# Gallus gallus Collagen alpha-1(XIV) chain (COL14A1) [A0A1D5P0F4]

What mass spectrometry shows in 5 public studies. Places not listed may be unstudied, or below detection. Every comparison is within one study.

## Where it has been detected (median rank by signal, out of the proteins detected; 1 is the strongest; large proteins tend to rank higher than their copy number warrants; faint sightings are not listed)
- skeletal muscle [no. 140 of 1000 (1 study)]
- bursa of Fabricius (Gallus gallus with Reticuloendotheliosis virus) [no. 1800 of 5600 (1 study)]
- brain [no. 3400 of 6300 (1 study)]
- chondrogenic micromass culture [no. 3900 of 5900 (1 study)]

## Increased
- chondrogenic micromass cultures from chicken embryonic limb bud chondroprogenitor cells; day 15 vs day 1 of chondrogenic culture: 3-fold (n=3)
- chondrogenic micromass cultures from chicken embryonic limb bud chondroprogenitor cells; day 6 vs day 1 of chondrogenic culture: 14-fold (n=3)

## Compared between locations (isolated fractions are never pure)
- Gallus gallus embryo cells; migrasomes (collagen) vs cell body: 2.3-fold higher (n=3)